## TMEM201 (Transmembrane protein 201) in Homo sapiens (entries 1 to 222 of 445)

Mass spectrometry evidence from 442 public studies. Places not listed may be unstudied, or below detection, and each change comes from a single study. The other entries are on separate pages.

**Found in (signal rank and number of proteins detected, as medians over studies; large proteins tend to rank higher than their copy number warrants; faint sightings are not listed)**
• skin tumor; no. 500 of 6500 (1 study)
• D283 Med cells; no. 1000 of 9600 (1 study)
• kidney endothelial cells; no. 1400 of 8500 (1 study)
• aortic endothelial cells; no. 1400 of 8600 (1 study)
• lung endothelial cells; no. 1400 of 8500 (1 study)
• brain endothelial cells; no. 1400 of 8500 (1 study)
• cardiac endothelial cells; no. 1400 of 8400 (1 study)
• HCT-15 cells; no. 1200 of 5400 (1 study)
• blood outgrowth endothelial cells; no. 1600 of 8300 (1 study)
• liver endothelial cells; no. 1600 of 8400 (1 study)
• glioma stem cells; no. 1600 of 7000 (3 studies, 750 to 2200)
• craniopharyngioma; no. 1200 of 3600 (1 study)
• BE(2)-C cells; no. 1700 of 7400 (1 study)
• oral squamous cell carcinoma; no. 1400 of 4600 (1 study)
• K029A cells; no. 1700 of 6600 (1 study)
• medulloblastoma tumor; no. 2100 of 8300 (1 study)
• HMC3 cells; no. 2100 of 8100 (2 studies, 1400 to 2900)
• iPSC-derived endothelial cells; no. 2000 of 6700 (1 study)
• kidney organoids; no. 1700 of 4200 (1 study)
• KYSE-270 cells; no. 2300 of 8300 (1 study)
• pelvis bone marrow; no. 1900 of 5500 (1 study)
• IMR-90 cells; no. 2300 of 7500 (1 study)
• neurons; no. 2000 of 5800 (1 study)
• A673 cells; no. 2100 of 6300 (1 study)
• diffuse intrinsic pontine glioma cells; no. 1400 of 2600 (1 study)
• iPSC-derived astrocytes (Homo sapiens with JC polyomavirus); no. 2400 of 7600 (1 study)
• astrocytes (Homo sapiens with Human immunodeficiency virus 1 with Severe acute respiratory syndrome coronavirus 2); no. 2100 of 5600 (1 study)
• skin fibroblasts; no. 2400 of 7300 (2 studies, 1100 to 3700)
• glioblastoma stem cells; no. 1500 of 2900 (2 studies, 1000 to 2000)
• MEG-01 cells; no. 2500 of 7300 (2 studies, 2200 to 2700)
• pancreatic islets; no. 2400 of 6900 (1 study)
• retinal pigment epithelium; no. 2400 of 7100 (1 study)
• iPSC-derived neural cells; no. 2700 of 8300 (1 study)
• melanoma; no. 2500 of 7300 (1 study)
• HT-1080 cells; no. 2400 of 6600 (4 studies, 1900 to 3500)
• 293T cells; no. 2600 of 7600 (1 study)
• giant cell tumor of bone cells; no. 2500 of 7000 (1 study)
• osteosarcoma cells; no. 2500 of 7100 (1 study)
• astrocytes (Homo sapiens with Severe acute respiratory syndrome coronavirus 2); no. 2300 of 5600 (1 study)
• Huh7 cells (Homo sapiens with Severe acute respiratory syndrome coronavirus 2); no. 2600 of 7600 (1 study)
• RH36 cells; no. 2000 of 4300 (1 study)
• HUVEC; no. 2800 of 8500 (3 studies, 1400 to 3800)
• cardiac organoids; no. 2200 of 5200 (2 studies, 2100 to 2300)
• 293T cells (Homo sapiens with Severe acute respiratory syndrome coronavirus 2); no. 2700 of 7600 (1 study)
• valve interstitial cells; no. 2700 of 7600 (1 study)
• OVCAR-3 cells; no. 2900 of 8700 (2 studies, 2600 to 3200)
• umbilical vein endothelial cells; no. 2400 of 5600 (2 studies, 790 to 3900)
• PEO1 cells; no. 2500 of 6300 (1 study)
• pericytes; no. 2600 of 6500 (1 study)
• coronary artery endothelial cells; no. 2200 of 4800 (1 study)
• astrocytes; no. 2400 of 5600 (1 study)
• SNU-C5 cells (Homo sapiens with Escherichia coli); no. 3100 of 9100 (1 study)
• SK-BR-3 cells; no. 2400 of 5600 (1 study)
• MDA-MB-231-LM2 cells; no. 2400 of 5600 (1 study)
• iPSC-derived astrocytes; no. 2700 of 6800 (3 studies, 2600 to 4400)
• TIG-3 cells; no. 2700 of 6700 (1 study)
• U-87 MG cells; no. 2900 of 7900 (2 studies, 2200 to 3700)
• frontal lobe; no. 1800 of 3000 (1 study)
• OV231 cells; no. 2800 of 7200 (1 study)
• NCI-H929 cells; no. 3000 of 8500 (1 study)
• T-REx-293 cells; no. 2800 of 7100 (2 studies, 2000 to 3500)
• ReN-derived astrocytes; no. 1600 of 2300 (1 study)
• BLM cells; no. 2900 of 7700 (1 study)
• fibroblasts (Homo sapiens with Human betaherpesvirus 5); no. 2800 of 6900 (1 study)
• iPSC-derived cardiomyocytes; no. 3100 of 8500 (2 studies, 2000 to 4200)
• NBL-S cells; no. 2100 of 3900 (1 study)
• prostate cancer cells; no. 3300 of 9600 (1 study)
• HD-MB03 cells; no. 2200 of 4300 (2 studies, 1200 to 3200)
• SU.86.86 cells; no. 3000 of 7900 (1 study)
• liver sinusoidal endothelial cells; no. 2800 of 6800 (1 study)
• pericytes (Homo sapiens with Human immunodeficiency virus 1 with Severe acute respiratory syndrome coronavirus 2); no. 2800 of 6500 (1 study)
• OE33 cells; no. 2500 of 5500 (1 study)
• HEK293 Flp-In cells; no. 3200 of 8400 (1 study)
• epidermis; no. 1800 of 2600 (1 study)
• SNU-C5 cells; no. 3100 of 8000 (1 study)
• double-positive cells; no. 2700 of 5800 (1 study)
• SK-MEL-28 cells; no. 3000 of 7000 (2 studies, 1500 to 4400)
• brain; no. 2600 of 5500 (2 studies, 2000 to 3300)
• SaOS-2 cells; no. 3000 of 7000 (1 study)
• AC16 cells; no. 2900 of 6500 (2 studies, 2700 to 3000)
• pericytes (Homo sapiens with Severe acute respiratory syndrome coronavirus 2); no. 2900 of 6500 (1 study)
• prostate tumor orthograft (Homo sapiens with Mus musculus); no. 1900 of 3000 (1 study)
• cerebral organoids; no. 3100 of 7500 (3 studies, 2800 to 4500)
• cultured cancer cells; no. 3300 of 8300 (1 study)
• cultured breast cell line; no. 3000 of 6900 (1 study)
• podocytes; no. 1900 of 2900 (1 study)
• cultured adipocytes; no. 2800 of 6000 (1 study)
• telencephalic organoids; no. 2800 of 5900 (1 study)
• left ventricle; no. 2700 of 5600 (2 studies, 2100 to 3400)
• SUM159PT cells; no. 2700 of 5600 (2 studies, 2200 to 3200)
• heart; no. 1900 of 2800 (1 study)
• SW1463 cells; no. 3400 of 8600 (1 study)
• KM12L4a cells; no. 2700 of 5600 (1 study)
• bone marrow mesenchymal stem cells; no. 3100 of 7100 (1 study)
• lentoid bodies; no. 3400 of 8700 (1 study)
• iPSC-derived dopaminergic neurons; no. 3400 of 8800 (1 study)
• iPSC-derived neurons; no. 3100 of 6900 (5 studies, 2200 to 3700)
• LGG275 astrocytoma cells; no. 2700 of 5300 (1 study)
• exocrine pancreas; no. 3100 of 6700 (1 study)
• Merkel cell carcinoma xenograft tumor (Homo sapiens with Mus musculus); no. 3900 of 11000 (1 study)
• medulloblastoma; no. 3300 of 7700 (2 studies, 2100 to 4600)
• U251 cells; no. 3100 of 6600 (2 studies, 2700 to 3500)
• neural stem cells; no. 3500 of 8400 (2 studies, 2300 to 4600)
• CD4+ T cells; no. 3400 of 7700 (2 studies, 2600 to 4100)
• Huh7 cells; no. 3300 of 7400 (5 studies, 2500 to 6100)
• 1321N1 cells; no. 4000 of 11000 (1 study)
• SK-N-BE(2) cells (Homo sapiens with Human alphaherpesvirus 3); no. 2900 of 5600 (1 study)
• H441 cells; no. 3400 of 7700 (2 studies, 3100 to 3700)
• Capan-2 cells; no. 2700 of 4900 (1 study)
• HEK293T cells (Homo sapiens with Severe acute respiratory syndrome coronavirus 2); no. 2800 of 5200 (1 study)
• KM12 cells; no. 3200 of 6700 (1 study)
• bladder cancer cell lines; no. 2700 of 4900 (1 study)
• GAMG cells; no. 3300 of 7400 (1 study)
• GSC456 glioblastoma stem cells; no. 3300 of 7000 (1 study)
• LNCaP AI cells; no. 3200 of 6700 (1 study)
• cortical organoids; no. 2700 of 4900 (2 studies, 2300 to 3100)
• Huh7 cells (Homo sapiens with SARS coronavirus); no. 3200 of 6500 (1 study)
• BT-474 cells; no. 3500 of 7700 (2 studies, 3000 to 3900)
• HepG2 cells; no. 3500 of 8000 (10 studies, middle half 3400 to 3900)
• 143B cells; no. 2700 of 4500 (1 study)
• osteoblasts; no. 3300 of 7100 (1 study)
• HL-60 cells; no. 3000 of 5800 (2 studies, 2200 to 3900)
• cerebellum; no. 2500 of 3900 (1 study)
• midbrain organoids; no. 3100 of 6300 (1 study)
• MCF10A cells; no. 3400 of 7200 (5 studies, 2200 to 4800)
• OMM2.3 cells; no. 2300 of 3300 (1 study)
• DLD-1 cells; no. 3900 of 9300 (2 studies, 3000 to 4800)
• dermal microvascular endothelial cells; no. 3300 of 6700 (2 studies, 3000 to 3600)
• VL-17A cells; no. 3200 of 6100 (1 study)
• iPSC-derived retinal pigment epithelium; no. 3500 of 7600 (1 study)
• WM239A cells; no. 3400 of 7200 (1 study)
• lung tumor; no. 3400 of 6800 (2 studies, 2200 to 4600)
• iPSC-derived midbrain dopaminergic neurons; no. 3400 of 6800 (2 studies, 2500 to 4200)
• SK-N-BE(2) cells; no. 3100 of 5600 (1 study)
• HFF-1 cells; no. 3500 of 7200 (2 studies, 3400 to 3500)
• RD cells; no. 3600 of 7700 (2 studies, 3300 to 4000)
• HEK293T cells; no. 3500 of 7000 (19 studies, middle half 2800 to 4200)
• RKO cells; no. 3600 of 7400 (1 study)
• jejunal enteroids; no. 3400 of 6700 (1 study)
• HEK293 cells; no. 3500 of 7100 (27 studies, middle half 2900 to 4600)
• HaCaT cells; no. 3900 of 9000 (2 studies, 3500 to 4300)
• HFFF2 cells (Homo sapiens with Human betaherpesvirus 5); no. 3400 of 6800 (1 study)
• SH-SY5Y cells; no. 3800 of 8600 (8 studies, middle half 3300 to 4600)
• SK-MEL-2 cells; no. 3400 of 6600 (1 study)
• MIA PaCa-2 cells; no. 3300 of 6100 (5 studies, 1300 to 3800)
• Hs 578T cells; no. 3200 of 5800 (1 study)
• induced neurons; no. 3700 of 7600 (3 studies, 3200 to 4700)
• right atrium; no. 3100 of 5300 (1 study)
• TT cells; no. 3800 of 8100 (1 study)
• induced pluripotent stem cells; no. 3800 of 8000 (9 studies, middle half 3300 to 5100)
• mesenchymal stem cells; no. 3500 of 6800 (1 study)
• vertebra bone marrow; no. 3200 of 5400 (1 study)
• THP-1 cells; no. 3400 of 6200 (3 studies, 3000 to 3900)
• HT-29 cells; no. 3900 of 8300 (4 studies, 1500 to 4200)
• left atrium; no. 3100 of 5300 (1 study)
• glioblastoma cells; no. 3600 of 6800 (4 studies, 2400 to 4400)
• LNCaP cells; no. 3400 of 6300 (5 studies, 1600 to 5100)
• HPNE cells; no. 3100 of 4900 (1 study)
• HEL cells; no. 3200 of 5500 (1 study)
• SK-MEL-239 cells; no. 3000 of 4700 (1 study)
• iPSC-derived cardioids; no. 2900 of 4600 (1 study)
• HFF-1 cells (Homo sapiens with Human betaherpesvirus 5); no. 3100 of 5100 (1 study)
• iPSC-derived cardiac cells; no. 3600 of 6800 (1 study)
• cervical squamous cell carcinoma cells; no. 3500 of 6300 (1 study)
• adrenal gland; no. 3500 of 6300 (1 study)
• gastric cancer cell lines; no. 3800 of 7500 (1 study)
• prostate cancer organoids; no. 3700 of 7100 (1 study)
• NB1 cells; no. 4000 of 8300 (2 studies, 3700 to 4300)
• GP2d cells; no. 3500 of 6200 (1 study)
• fibroblasts; no. 3800 of 7200 (2 studies, 3700 to 3800)
• LPS141 cells; no. 4000 of 8200 (1 study)
• patient-derived glioblastoma cells; no. 2800 of 4100 (1 study)
• 1BR3-hTERT cells; no. 3800 of 7400 (1 study)
• MV4-11 cells; no. 4000 of 8100 (2 studies, 3900 to 4200)
• hepatic stellate cells; no. 3600 of 6400 (1 study)
• HCT116 cells; no. 3700 of 6700 (13 studies, middle half 3300 to 4100)
• granulosa cells; no. 3400 of 5700 (1 study)
• dermal fibroblasts; no. 3800 of 7200 (2 studies, 3700 to 4000)
• hepatocytes; no. 3300 of 5200 (1 study)
• cancer-associated fibroblasts; no. 3700 of 6700 (2 studies, 3400 to 4100)
• SK-MEL-147 cells; no. 4100 of 8000 (1 study)
• Jurkat cells; no. 4000 of 7600 (6 studies, 3200 to 5300)
• OECM-1 cells; no. 3800 of 6700 (1 study)
• iPSC-derived myoblasts; no. 3500 of 5700 (1 study)
• LS180 cells; no. 4800 of 11000 (1 study)
• A549 cells (Homo sapiens with Human adenovirus C serotype 5); no. 3400 of 5600 (1 study)
• JJN-3 cells; no. 4200 of 8400 (1 study)
• A375 cells; no. 3700 of 6400 (8 studies, middle half 3500 to 4200)
• differentiated neural progenitor cells; no. 3600 of 5900 (1 study)
• Caco-2 cells; no. 4000 of 7400 (1 study)
• HepAD38 cells; no. 3100 of 4400 (1 study)
• T24 cells; no. 4100 of 7700 (2 studies, 3900 to 4300)
• peripheral blood leukemia cells; no. 3500 of 5800 (1 study)
• Caco-2 cells (Homo sapiens with Severe acute respiratory syndrome coronavirus 2); no. 4000 of 7400 (1 study)
• U2OS cells; no. 4000 of 7500 (8 studies, middle half 3700 to 4200)
• colorectal cancer organoids; no. 3700 of 6400 (1 study)
• DKFZ-BT66 cells; no. 3500 of 5700 (1 study)
• SNU-387 cells; no. 3700 of 6300 (2 studies, 3100 to 4300)
• Calu-3 cells; no. 4000 of 7400 (2 studies, 3000 to 5000)
• cancer cell lines; no. 3900 of 6900 (2 studies, 3700 to 4100)
• VCaP cells; no. 4000 of 7100 (1 study)
• T47D cells; no. 3700 of 6200 (2 studies, 2700 to 4700)
• Calu-3 cells (Homo sapiens with Severe acute respiratory syndrome coronavirus 2); no. 4100 of 7500 (2 studies, 3200 to 4900)
• MDA-MB-468 cells; no. 4300 of 8200 (2 studies, 2800 to 5700)
• trophectoderm-like cells; no. 4400 of 8600 (1 study)
• neural progenitor cells; no. 4000 of 7300 (3 studies, 2900 to 4100)
• HPAF-II cells; no. 3300 of 4900 (1 study)
• SEM cells; no. 4300 of 8100 (1 study)
• HCCLM3 cells; no. 3600 of 5800 (1 study)
• proximal tubular epithelial cells; no. 3800 of 6400 (1 study)
• N/TERT-1 keratinocytes; no. 3900 of 6900 (1 study)
• MDA-MB-231 cells; no. 3800 of 6500 (10 studies, middle half 3400 to 4300)
• exocrine pancreas parenchyma; no. 3600 of 5900 (1 study)
• HAP1 cells; no. 4000 of 7200 (8 studies, middle half 3200 to 4600)
• endothelial colony forming cells; no. 4300 of 8300 (1 study)
• ARPE-19 cells; no. 4400 of 8300 (1 study)
• kidney tubular epithelial cells; no. 4600 of 9200 (1 study)
• MCF7 cells; no. 4300 of 7900 (8 studies, middle half 4100 to 4500)
• PC-3 cells; no. 4200 of 7500 (5 studies, 2900 to 5600)
• A375R cells; no. 3700 of 5600 (1 study)
• NALM-6 cells; no. 4400 of 8100 (1 study)
• embryoid bodies; no. 4800 of 9500 (1 study)